**CD630_26600 – Peptidase, M16 family, Clostridioides difficile [Q182Z3]**

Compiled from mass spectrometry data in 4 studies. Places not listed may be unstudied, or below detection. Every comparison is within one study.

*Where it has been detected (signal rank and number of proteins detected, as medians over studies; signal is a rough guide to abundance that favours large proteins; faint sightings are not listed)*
- cultured cells: #810 of 1300 (2 studies, 740 to 880)
- cultured cells (Clostridioides difficile with Agathobacter rectalis): #1200 of 1700 (1 study)

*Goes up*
- spores of Clostridioides difficile 630 vs vegetative cells of Clostridioides difficile 630 grown in culture | spores vs vegetative cells | 25x (n=3)